# GRF10 (14-3-3-like protein GF14 epsilon) in Arabidopsis thaliana

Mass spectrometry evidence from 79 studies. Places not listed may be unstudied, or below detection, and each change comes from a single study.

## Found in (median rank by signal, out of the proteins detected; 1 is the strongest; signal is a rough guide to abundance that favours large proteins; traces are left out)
• leaf trichomes: rank 47 of 940 (1 study)
• root: rank 130 of 4800 (7 studies, 29 to 250)
• mature pollen: rank 130 of 3700 (1 study)
• cultured cells: rank 170 of 3500 (3 studies, 100 to 230)
• cell suspension culture: rank 230 of 4800 (1 study)
• whole plant: rank 230 of 4600 (5 studies, 190 to 360)
• shoot: rank 230 of 4400 (5 studies, 93 to 420)
• dry seed: rank 200 of 2800 (1 study)
• leaf epidermis: rank 300 of 3700 (1 study)
• seedling: rank 330 of 3800 (20 studies, middle half 200 to 460)
• embryo: rank 230 of 1900 (1 study)
• leaf epidermis (Arabidopsis thaliana with Fusarium graminearum): rank 390 of 3600 (1 study)
• seedling (Arabidopsis thaliana with Actinacidiphila cocklensis): rank 400 of 2400 (1 study)
• leaf: rank 380 of 2100 (17 studies, middle half 270 to 500)
• seedling (Arabidopsis thaliana with Actinacidiphila bryophytorum): rank 410 of 2400 (1 study)
• seed: rank 340 of 1400 (3 studies, 140 to 380)
• rosette: rank 570 of 2500 (5 studies, 260 to 800)

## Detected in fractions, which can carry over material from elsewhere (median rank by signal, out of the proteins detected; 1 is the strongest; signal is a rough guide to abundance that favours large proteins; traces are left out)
• hypocotyl, cytosol: rank 73 of 2900 (1 study)
• chloroplasts: rank 110 of 3700 (1 study)
• root, plasma membrane: rank 150 of 4800 (1 study)
• cotyledon, soluble fraction: rank 150 of 1800 (1 study)
• seed, monosomes: rank 330 of 6300 (1 study)
• cell suspension culture, soluble fraction: rank 330 of 6000 (1 study)
• hypocotyl, membranes: rank 170 of 910 (1 study)
• leaf, membranes: rank 310 of 2600 (1 study)
• inflorescence, nuclei-enriched extract: rank 350 of 3200 (1 study)
• seed, polysomes: rank 480 of 5300 (1 study)
• leaf apoplast, apoplastic fluid: rank 300 of 1800 (1 study)
• cultured cells, clathrin-coated vesicles: rank 440 of 3400 (1 study)
• leaf apoplast, apoplastic fluid (Arabidopsis thaliana with Albugo laibachii): rank 370 of 2000 (1 study)
• leaf, ammonium sulfate fraction: rank 310 of 1300 (1 study)
• leaf, cell wall: rank 410 of 2300 (1 study)
• leaf apoplast, apoplastic fluid (Arabidopsis thaliana with Albugo candida): rank 440 of 2000 (1 study)
• leaf, apoplastic fluid: rank 370 of 1300 (1 study)
• leaf nuclei, nuclear extract: rank 440 of 1600 (1 study)

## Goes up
• combined high light and chilling stress (72 h) vs control conditions, in Col-0 [rosette leaves of Arabidopsis thaliana Col-0 plants]: 1.6× (n=3)

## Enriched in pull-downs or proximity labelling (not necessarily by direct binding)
• YFP-PAD4 pull-down vs YFP alone [GFP-trap pull-downs from rosette leaves of Arabidopsis thaliana 6 h after Pf0-1 avrRps4 infiltration]: quantified only in PAD4 WT (n=4)
• GFP-FREE1 pull-down vs GFP alone [anti-GFP pull-downs from Arabidopsis thaliana seedlings]: quantified only in GFP-FREE1 (n=3)
• 3HA-mCherry-FD pull-down vs control pull-down [anti-HA pull-downs of nuclear extracts from Arabidopsis thaliana seedlings]: 9.3× (n=3)